HTH-type transcriptional regulator NsrR (nsrR) in Bacillus subtilis

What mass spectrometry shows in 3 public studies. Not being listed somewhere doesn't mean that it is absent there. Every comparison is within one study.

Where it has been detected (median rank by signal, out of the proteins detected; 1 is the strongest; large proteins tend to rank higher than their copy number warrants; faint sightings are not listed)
• pellicle biofilm; rank 1500 of 2500 (1 study)
• cultured cells; rank 1500 of 2200 (1 study)

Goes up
• Bacillus subtilis PY79 cells with stop codons in rsbRA and rsbS and deletion of other stressosome components | 3% ethanol (60 min) vs untreated, in rsbRA/rsbS stop-codon strain | quantified only in Stop ethanol (n=3)
• pellicle biofilm of Bacillus subtilis NCIB 3610 | 20 h vs 8 h of biofilm growth | 1.6-fold (n=3)